# Bos taurus Probable cytosolic iron-sulfur protein assembly protein CIAO1 (CIAO1)

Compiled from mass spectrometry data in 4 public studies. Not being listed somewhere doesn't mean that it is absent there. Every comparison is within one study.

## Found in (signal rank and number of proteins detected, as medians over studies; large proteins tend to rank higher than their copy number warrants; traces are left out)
liver | #460 of 720 (1 study)
myoblasts | #2200 of 4800 (1 study)
kidney | #2700 of 5200 (1 study)
granulosa cells | #2900 of 4100 (1 study)